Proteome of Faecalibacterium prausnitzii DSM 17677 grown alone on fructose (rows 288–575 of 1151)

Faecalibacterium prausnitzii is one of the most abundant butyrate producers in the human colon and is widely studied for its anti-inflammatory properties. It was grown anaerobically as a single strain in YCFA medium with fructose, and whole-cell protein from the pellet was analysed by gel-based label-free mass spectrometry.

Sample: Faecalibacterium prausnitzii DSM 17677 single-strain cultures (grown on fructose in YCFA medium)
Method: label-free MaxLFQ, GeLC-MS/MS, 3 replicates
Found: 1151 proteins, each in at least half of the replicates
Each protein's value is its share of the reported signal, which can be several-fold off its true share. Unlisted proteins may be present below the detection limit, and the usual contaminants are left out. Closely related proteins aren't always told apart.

WP_035393570.1 – UTP--glucose-1-phosphate uridylyltransferase | 0.051%
WP_035394469.1 – extracellular solute-binding protein | 0.05%
WP_005929195.1 – TrkA family potassium uptake protein | 0.05%
WP_005932249.1 – ABC transporter ATP-binding protein | 0.05%
WP_005930099.1 – cysteine--tRNA ligase | 0.05%
WP_005932740.1 – pantetheine-phosphate adenylyltransferase | 0.05%
WP_099357184.1 – tRNA preQ1(34) S-adenosylmethionine ribosyltransferase-isomerase QueA | 0.05%
WP_005930273.1 – ATP synthase F1 subunit delta | 0.049%
WP_005935305.1 – nitronate monooxygenase | 0.049%
WP_005932687.1 – guanylate kinase | 0.048%
WP_099357345.1 – SDR family oxidoreductase | 0.048%
WP_005934937.1 – redox-sensing transcriptional repressor Rex | 0.048%
WP_035394198.1 – SPFH/Band 7/PHB domain protein | 0.048%
WP_035395064.1 – malate dehydrogenase | 0.047%
WP_035394227.1 – YicC family protein | 0.047%
WP_005936542.1 – valine--tRNA ligase | 0.047%
WP_005930411.1 – peptide chain release factor 2 | 0.047%
WP_005934829.1 – outer membrane insertion C- signal | 0.047%
WP_005932968.1 – saccharopine dehydrogenase family protein | 0.046%
WP_005932195.1 – phosphoribosylglycinamide formyltransferase | 0.046%
WP_005931044.1 – phosphopentomutase | 0.046%
WP_005934338.1 – aminotransferase class I/II-fold pyridoxal phosphate-dependent enzyme | 0.046%
WP_005922670.1 – hypothetical protein | 0.046%
WP_005930392.1 – PTS transporter subunit EIIA | 0.045%
WP_005929342.1 – sigma-70 family RNA polymerase sigma factor | 0.045%
WP_005936462.1 – Fe-S-containing hydro-lyase | 0.045%
WP_005934370.1 – isoleucine--tRNA ligase | 0.045%
WP_035394461.1 – cell division protein SepF | 0.045%
WP_005933515.1 – 30S ribosomal protein S18 | 0.045%
WP_005932892.1 – leucine--tRNA ligase | 0.045%
WP_005930233.1 – membrane dipeptidase | 0.044%
WP_005934750.1 – flavodoxin | 0.044%
WP_005928513.1 – dipeptide epimerase | 0.044%
WP_005934618.1 – TIGR01440 family protein | 0.044%
WP_005929728.1 – asparagine--tRNA ligase | 0.043%
WP_005934863.1 – energy-coupling factor transporter ATPase | 0.043%
WP_005933383.1 – histidine triad nucleotide-binding protein | 0.043%
WP_005929265.1 – carbamoyl-phosphate synthase large subunit | 0.043%
WP_097773188.1 – nucleotide exchange factor GrpE | 0.043%
WP_005936170.1 – rod shape-determining protein | 0.042%
WP_005929718.1 – hypothetical protein | 0.042%
WP_005935208.1 – 23S rRNA (guanosine(2251)-2'-O)-methyltransferase RlmB | 0.041%
WP_005931919.1 – hypothetical protein | 0.041%
WP_005931511.1 – ribose 5-phosphate isomerase B | 0.041%
WP_005929099.1 – NUDIX hydrolase | 0.041%
WP_035394613.1 – response regulator transcription factor | 0.04%
WP_005929333.1 – elongation factor G | 0.04%
WP_005933122.1 – aminopeptidase | 0.04%
WP_005929481.1 – glycerophosphodiester phosphodiesterase | 0.039%
WP_005930161.1 – UDP-N-acetylglucosamine diphosphorylase | 0.039%
WP_005932709.1 – hypothetical protein | 0.039%
WP_035393707.1 – aldose epimerase | 0.039%
WP_005931771.1 – ABC transporter ATP-binding protein | 0.039%
WP_005930383.1 – NADPH-dependent glutamate synthase | 0.039%
WP_005928686.1 – twin-arginine translocation signal domain-containing protein | 0.038%
WP_005934385.1 – YlbF family regulator | 0.038%
WP_005934221.1 – tRNA guanosine(34) transglycosylase Tgt | 0.038%
WP_005930172.1 – hypothetical protein | 0.038%
WP_005934703.1 – redox-regulated ATPase YchF | 0.038%
WP_035394158.1 – glycosidase | 0.037%
WP_005934899.1 – type I methionyl aminopeptidase | 0.037%
WP_005931305.1 – UDP-N-acetylmuramate--L-alanine ligase | 0.037%
WP_005935301.1 – beta-ketoacyl-ACP synthase III | 0.037%
WP_035394877.1 – twin-arginine translocation signal domain-containing protein | 0.037%
WP_005935149.1 – FMN-binding protein | 0.037%
WP_005934353.1 – ribosome biogenesis GTPase YlqF | 0.036%
WP_099357217.1 – ABC transporter permease | 0.036%
WP_035394473.1 – alpha-glucosidase | 0.036%
WP_005932884.1 – RdgB/HAM1 family non-canonical purine NTP pyrophosphatase | 0.036%
WP_005933151.1 – GntR family transcriptional regulator | 0.035%
WP_035394052.1 – radical SAM protein | 0.035%
WP_005933440.1 – MBL fold metallo-hydrolase | 0.035%
WP_035393512.1 – C40 family peptidase | 0.035%
WP_005932946.1 – hypothetical protein | 0.035%
WP_005934712.1 – tRNA (guanosine(46)-N7)-methyltransferase TrmB | 0.035%
WP_005936506.1 – 6-phosphofructokinase | 0.035%
WP_005932710.1 – C1 family peptidase | 0.035%
WP_082210781.1 – cell division ATP-binding protein FtsE | 0.034%
WP_005934912.1 – 50S ribosomal protein L29 | 0.034%
WP_005934872.1 – VOC family protein | 0.034%
WP_098923798.1 – ATP synthase F1 subunit gamma | 0.034%
WP_035394034.1 – rRNA pseudouridine synthase | 0.034%
WP_005930023.1 – phosphoglucosamine mutase | 0.033%
WP_005931050.1 – pyruvate kinase | 0.033%
WP_099357316.1 – UDP-galactopyranose mutase | 0.033%
WP_035395062.1 – metal-dependent transcriptional regulator | 0.033%
WP_005929631.1 – hypothetical protein | 0.032%
WP_005929126.1 – RNA-binding S4 domain-containing protein | 0.032%
WP_005934483.1 – DUF1846 domain-containing protein | 0.032%
WP_005930075.1 – hypothetical protein | 0.032%
WP_005933125.1 – ribosome maturation factor RimP | 0.032%
WP_005930991.1 – thymidine phosphorylase | 0.032%
WP_005934580.1 – O-acetylhomoserine aminocarboxypropyltransferase/cysteine synthase | 0.032%
WP_005934198.1 – arginine repressor ArgR | 0.032%
WP_005934429.1 – N-acetylneuraminate lyase | 0.032%
WP_005928429.1 – 3-deoxy-7-phosphoheptulonate synthase | 0.032%
WP_005929221.1 – DUF4194 domain-containing protein | 0.032%
WP_005936533.1 – GNAT family N-acetyltransferase | 0.032%
WP_050762818.1 – amino acid ABC transporter ATP-binding protein | 0.032%
WP_005933947.1 | 0.032%
WP_035393587.1 – molecular chaperone HtpG | 0.032%
WP_002575858.1 – helix-turn-helix transcriptional regulator | 0.032%
WP_005934834.1 – carbohydrate ABC transporter permease | 0.031%
WP_005929348.1 – ketol-acid reductoisomerase | 0.031%
WP_147585142.1 – aspartate kinase | 0.031%
WP_005935539.1 – methylenetetrahydrofolate--tRNA-(uracil(54)-C(5))-methyltransferase (FADH(2)-oxidizing) TrmFO | 0.031%
WP_005930969.1 – phenylalanine--tRNA ligase subunit beta | 0.031%
WP_005931966.1 – bifunctional 5,10-methylenetetrahydrofolate dehydrogenase/5,10-methenyltetrahydrofolate cyclohydrolase | 0.031%
WP_005934447.1 – GntR family transcriptional regulator | 0.031%
WP_005934842.1 – amylosucrase | 0.031%
WP_005934249.1 – sugar phosphate isomerase/epimerase | 0.031%
WP_005932825.1 – nicotinate phosphoribosyltransferase | 0.03%
WP_005932642.1 – esterase family protein | 0.03%
WP_005934431.1 – N-acetylmannosamine-6-phosphate 2-epimerase | 0.03%
WP_035393566.1 – DeoR/GlpR transcriptional regulator | 0.03%
WP_035394907.1 – ACT domain-containing protein | 0.03%
WP_035393701.1 – ROK family protein | 0.029%
WP_005934224.1 – preprotein translocase subunit YajC | 0.029%
WP_005936151.1 – deoxynucleoside kinase | 0.029%
WP_005932816.1 – ABC transporter ATP-binding protein | 0.029%
WP_005932211.1 – rRNA pseudouridine synthase | 0.029%
WP_005933011.1 – Rpn family recombination-promoting nuclease/putative transposase | 0.029%
WP_005929737.1 – hypothetical protein | 0.029%
WP_097772525.1 – 30S ribosome-binding factor RbfA | 0.028%
WP_005933083.1 – F0F1 ATP synthase subunit alpha | 0.028%
WP_035393685.1 – D-alanine--D-alanine ligase | 0.028%
WP_005934774.1 – hypothetical protein | 0.028%
WP_005932955.1 – aminoglycoside phosphotransferase family protein | 0.028%
WP_005931780.1 – acyl--CoA ligase | 0.028%
WP_005934583.1 – AbrB/MazE/SpoVT family DNA-binding domain-containing protein | 0.027%
WP_005929115.1 – DNA topoisomerase (ATP-hydrolyzing) subunit B | 0.027%
WP_005932387.1 – hypothetical protein | 0.027%
WP_005934518.1 – uridine kinase | 0.027%
WP_097770595.1 – amidophosphoribosyltransferase | 0.027%
WP_005933079.1 – F0F1 ATP synthase subunit beta | 0.027%
WP_005932908.1 – formate--tetrahydrofolate ligase | 0.027%
WP_035393747.1 – 16S rRNA processing protein RimM | 0.026%
WP_097771969.1 – polyprenyl synthetase family protein | 0.026%
WP_005933031.1 – PTS sugar transporter subunit IIB | 0.026%
WP_005931895.1 – MOSC domain-containing protein | 0.026%
WP_035394253.1 – amidohydrolase | 0.026%
WP_035393994.1 – adenylosuccinate lyase | 0.026%
WP_005934826.1 – NAD(P)/FAD-dependent oxidoreductase | 0.026%
WP_005931873.1 – hypothetical protein | 0.026%
WP_035394617.1 – RICIN domain-containing protein | 0.026%
WP_005934709.1 – 4-alpha-glucanotransferase | 0.026%
WP_005932696.1 – methionyl-tRNA formyltransferase | 0.026%
WP_005931794.1 – transporter substrate-binding domain-containing protein | 0.026%
WP_099357233.1 – aldo/keto reductase | 0.025%
WP_097773098.1 – ParB/RepB/Spo0J family partition protein | 0.025%
WP_005935679.1 – glycogen/starch/alpha-glucan family phosphorylase | 0.025%
WP_035394629.1 – LysR family transcriptional regulator | 0.025%
WP_005930305.1 – 1,4-alpha-glucan branching protein GlgB | 0.025%
WP_005930955.1 – transglutaminase domain-containing protein | 0.025%
WP_005929018.1 – galactose mutarotase | 0.025%
WP_035394648.1 – type 1 glutamine amidotransferase-like domain-containing protein | 0.025%
WP_005930048.1 – UDP-N-acetylmuramoyl-L-alanyl-D-glutamate--2,6-diaminopimelate ligase | 0.025%
WP_005934810.1 – DNA-3-methyladenine glycosylase I | 0.024%
WP_005933505.1 – RICIN domain-containing protein | 0.024%
WP_005930202.1 – RNA polymerase sigma factor | 0.024%
WP_005930497.1 – UDP-glucose--hexose-1-phosphate uridylyltransferase | 0.024%
WP_097772201.1 – threonylcarbamoyl-AMP synthase | 0.024%
WP_005932019.1 – hypothetical protein | 0.024%
WP_005932951.1 – ribosome biogenesis GTPase Der | 0.024%
WP_005934879.1 – aspartate--ammonia ligase | 0.024%
WP_035393996.1 – 16S rRNA (adenine(1518)-N(6)/adenine(1519)-N(6))-dimethyltransferase RsmA | 0.024%
WP_005933838.1 – homoserine dehydrogenase | 0.024%
WP_005936154.1 – FAD-dependent thymidylate synthase | 0.024%
WP_035394990.1 – U32 family peptidase | 0.024%
WP_005936545.1 – hypothetical protein | 0.023%
WP_005929049.1 – 16S rRNA (cytidine(1402)-2'-O)-methyltransferase | 0.023%
WP_005928799.1 – MBL fold metallo-hydrolase | 0.023%
WP_035394621.1 – molecular chaperone DnaJ | 0.023%
WP_005931599.1 – YbaB/EbfC family nucleoid-associated protein | 0.023%
WP_005922674.1 – hypothetical protein | 0.023%
WP_005932916.1 – preprotein translocase subunit SecA | 0.023%
WP_005935135.1 – ABC transporter ATP-binding protein | 0.023%
WP_005930069.1 – 16S rRNA (cytosine(1402)-N(4))-methyltransferase RsmH | 0.023%
WP_005931764.1 – bifunctional phosphopantothenoylcysteine decarboxylase/phosphopantothenate--cysteine ligase CoaBC | 0.023%
WP_005931904.1 – molybdopterin-binding protein | 0.023%
WP_005934848.1 – anaerobic ribonucleoside-triphosphate reductase | 0.023%
WP_005932616.1 – glycoside hydrolase family 3 protein | 0.023%
WP_082210776.1 – alpha/beta hydrolase | 0.022%
WP_005928855.1 – ornithine carbamoyltransferase | 0.022%
WP_099357193.1 – molybdopterin dehydrogenase | 0.022%
WP_005931438.1 – 5-dehydro-4-deoxy-D-glucuronate isomerase | 0.022%
WP_005934693.1 – DUF1015 domain-containing protein | 0.022%
WP_005929178.1 – ParA family protein | 0.022%
WP_035393217.1 – HAD family phosphatase | 0.022%
WP_005934926.1 – Nif3-like dinuclear metal center hexameric protein | 0.022%
WP_005928470.1 – FAD-dependent oxidoreductase | 0.021%
WP_005934650.1 – DJ-1/PfpI family protein | 0.021%
WP_035393223.1 – L-serine ammonia-lyase, iron-sulfur-dependent, subunit alpha | 0.021%
WP_035393323.1 – 23S rRNA (uracil(1939)-C(5))-methyltransferase RlmD | 0.021%
WP_005934889.1 – response regulator transcription factor | 0.021%
WP_005935684.1 – hypothetical protein | 0.021%
WP_005932873.1 – YihA family ribosome biogenesis GTP-binding protein | 0.021%
WP_005931608.1 – type II restriction endonuclease NgoMIV | 0.021%
WP_005930078.1 – 16S rRNA (guanine(966)-N(2))-methyltransferase RsmD | 0.021%
WP_035393228.1 – UDP-glucose 4-epimerase GalE | 0.021%
WP_005930010.1 – elongation factor 4 | 0.021%
WP_035393208.1 – acetylornithine/succinylornithine family transaminase | 0.021%
WP_005930258.1 – ATP synthase F1 subunit epsilon | 0.021%
WP_005929599.1 – DUF3048 domain-containing protein | 0.021%
WP_005934209.1 – 4-hydroxy-tetrahydrodipicolinate reductase | 0.021%
WP_005931869.1 – ribonuclease J | 0.021%
WP_005935122.1 – response regulator transcription factor | 0.02%
WP_005934949.1 – hypothetical protein | 0.02%
WP_005936196.1 – transporter substrate-binding domain-containing protein | 0.02%
WP_005930520.1 – TIGR00730 family Rossman fold protein | 0.02%
WP_005930275.1 – F0F1 ATP synthase subunit B | 0.02%
WP_099357354.1 – DNA-binding protein | 0.02%
WP_005929216.1 – hypothetical protein | 0.02%
WP_005936523.1 – Lrp/AsnC family transcriptional regulator | 0.02%
WP_005932279.1 – aldose 1-epimerase family protein | 0.02%
WP_005931440.1 – gluconate 5-dehydrogenase | 0.02%
WP_005932970.1 – polyamine aminopropyltransferase | 0.02%
WP_005929111.1 – DNA gyrase subunit A | 0.02%
WP_005930056.1 – undecaprenyldiphospho-muramoylpentapeptide beta-N-acetylglucosaminyltransferase | 0.02%
WP_035393258.1 – putative manganese-dependent inorganic diphosphatase | 0.019%
WP_005934516.1 – C39 family peptidase | 0.019%
WP_005933373.1 – RluA family pseudouridine synthase | 0.019%
WP_005930062.1 – UDP-N-acetylmuramoyl-tripeptide--D-alanyl-D-alanine ligase | 0.019%
WP_005929550.1 – toxin-antitoxin system antitoxin component | 0.019%
WP_005932926.1 – DegV family protein | 0.019%
WP_005931883.1 – NADH:flavin oxidoreductase | 0.019%
WP_035393574.1 – phosphate ABC transporter substrate-binding protein | 0.019%
WP_005929618.1 – helix-turn-helix transcriptional regulator | 0.019%
WP_005928911.1 – alpha/beta hydrolase | 0.019%
WP_097770603.1 – PDZ domain-containing protein | 0.019%
WP_005933129.1 – hypothetical protein | 0.018%
WP_099357235.1 – pyridoxamine kinase | 0.018%
WP_035394439.1 – TlyA family RNA methyltransferase | 0.018%
WP_035394028.1 – thioether cross-link-forming SCIFF peptide maturase | 0.018%
WP_099357356.1 – hypothetical protein | 0.018%
WP_005934091.1 – alpha-glucosidase | 0.018%
WP_035393714.1 – sugar phosphate isomerase/epimerase | 0.018%
WP_005932291.1 – diaminopimelate epimerase | 0.018%
WP_005932394.1 – hypothetical protein | 0.018%
WP_005935040.1 – carboxypeptidase M32 | 0.018%
WP_005934476.1 – 6-phosphofructokinase | 0.018%
WP_157747387.1 – extracellular solute-binding protein | 0.018%
WP_005929339.1 – ornithine carbamoyltransferase | 0.018%
WP_035393210.1 – acetylglutamate kinase | 0.018%
WP_005928852.1 – SDR family oxidoreductase | 0.018%
WP_005928440.1 – 3-dehydroquinate synthase | 0.018%
WP_005935658.1 – nitroreductase family protein | 0.018%
WP_099357298.1 – DUF1934 domain-containing protein | 0.018%
WP_005935655.1 – patatin family protein | 0.017%
WP_005934875.1 – ribonuclease Y | 0.017%
WP_035393775.1 – histidine phosphatase family protein | 0.017%
WP_005935181.1 – epoxyqueuosine reductase QueH | 0.017%
WP_005932030.1 – carboxylesterase family protein | 0.017%
WP_005932320.1 – YhcH/YjgK/YiaL family protein | 0.017%
WP_097770960.1 – ATP synthase F1 subunit epsilon | 0.017%
WP_005930131.1 – SPFH domain-containing protein | 0.017%
WP_005928691.1 – GNAT family N-acetyltransferase | 0.017%
WP_097786443.1 – 2-C-methyl-D-erythritol 2,4-cyclodiphosphate synthase | 0.017%
WP_005934318.1 – HPr(Ser) kinase/phosphatase | 0.017%
WP_005928475.1 – aminotransferase class I/II-fold pyridoxal phosphate-dependent enzyme | 0.017%
WP_005931366.1 – ABC transporter substrate-binding protein | 0.016%
WP_035394508.1 – TIGR03905 family TSCPD domain-containing protein | 0.016%
WP_035394417.1 – cysteine hydrolase | 0.016%
WP_035394041.1 – ribosome small subunit-dependent GTPase A | 0.016%
WP_097771883.1 – CTP synthase | 0.016%
WP_005934883.1 – 30S ribosomal protein S12 methylthiotransferase RimO | 0.016%
WP_035393303.1 – dCMP deaminase family protein | 0.016%
WP_005934477.1 – 6-phosphofructokinase | 0.016%
WP_005932761.1 – molybdopterin-dependent oxidoreductase | 0.016%
WP_005935028.1 – ABC transporter ATP-binding protein | 0.016%
WP_035393866.1 – ABC transporter ATP-binding protein | 0.016%
WP_005932162.1 – HlyD family efflux transporter periplasmic adaptor subunit | 0.016%
WP_005936589.1 – hypothetical protein | 0.016%
WP_005934522.1 – hypothetical protein | 0.016%
WP_005932700.1 – 23S rRNA (adenine(2503)-C(2))-methyltransferase RlmN | 0.016%
WP_005932877.1 – Hsp33 family molecular chaperone HslO | 0.016%
WP_097770577.1 – cyclodeaminase/cyclohydrolase family protein | 0.016%
WP_035393589.1 – bifunctional hydroxymethylpyrimidine kinase/phosphomethylpyrimidine kinase | 0.015%
WP_035393907.1 – ATP-binding cassette domain-containing protein | 0.015%
WP_005935370.1 – lysine--tRNA ligase | 0.015%
WP_005934866.1 – Holliday junction branch migration DNA helicase RuvB | 0.015%
WP_005930633.1 – SAM-dependent DNA methyltransferase | 0.015%
WP_005933369.1 – alpha-hydroxy-acid oxidizing protein | 0.015%
WP_035394446.1 – PhoH family protein | 0.015%
WP_005932606.1 – oleate hydratase | 0.015%
WP_035394061.1 – sulfurtransferase-like selenium metabolism protein YedF | 0.015%
WP_005931509.1 – tRNA (adenosine(37)-N6)-threonylcarbamoyltransferase complex dimerization subunit type 1 TsaB | 0.015%
WP_035393759.1 – ATP-dependent zinc metalloprotease FtsH | 0.015%